# DAP1 Dap1p in Candida albicans

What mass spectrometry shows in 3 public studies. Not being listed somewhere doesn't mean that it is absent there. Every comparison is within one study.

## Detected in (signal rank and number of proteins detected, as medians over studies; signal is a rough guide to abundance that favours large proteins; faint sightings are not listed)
- cultured cells  rank 1700 of 4100 (2 studies, 1600 to 1800)

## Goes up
- Lee medium vs YNB minimal medium, in Candida albicans SC5314 cells: 2.6-fold (n=4)
- Spider medium vs YNB minimal medium, in Candida albicans SC5314 cells: 3.1-fold (n=4)